**Negative-mode lipid species in latex of Hevea spruceana**

Latex was tapped from seven-year-old Hevea spruceana trees in a Hevea species collection in Sumatra, alongside the rubber tree and other wild relatives whose latex is unsuitable for rubber products. Lipids were extracted with chloroform and methanol and identified by liquid chromatography–tandem mass spectrometry in negative ion mode. No preservatives were added to the latex.

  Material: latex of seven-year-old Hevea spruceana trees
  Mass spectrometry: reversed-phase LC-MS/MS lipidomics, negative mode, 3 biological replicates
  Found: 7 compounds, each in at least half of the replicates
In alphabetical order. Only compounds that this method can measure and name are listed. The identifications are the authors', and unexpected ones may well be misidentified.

  FA 24:0;(2OH)
  PA 16:0_18:1
  PA 18:0_18:1
  PA 18:1_18:1
  PA 18:1_18:2
  PA 18:2_18:2
  PI 16:0_18:2

The detected lipids are mostly phosphatidic acids with C16 and C18 chains, together with a phosphatidylinositol, a cardiolipin and a 2-hydroxylated 24-carbon fatty acid. Neutral lipids such as triacylglycerols are not captured in negative mode.